## sepsecs, O-phosphoseryl-tRNA(Sec) selenium transferase, Danio rerio

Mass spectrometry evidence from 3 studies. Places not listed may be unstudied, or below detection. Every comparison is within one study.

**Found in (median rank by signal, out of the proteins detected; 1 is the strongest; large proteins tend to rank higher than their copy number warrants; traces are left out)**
  liver: rank 2300 of 5200 (1 study)
  PAC2 cells: rank 3900 of 6400 (1 study)
  atrium: rank 3600 of 5300 (1 study)

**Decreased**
  day 14 (stationary phase) vs day 8 (exponential phase) — zebrafish PAC2 embryonic cell line cultured cells — 1.6-fold (n=4)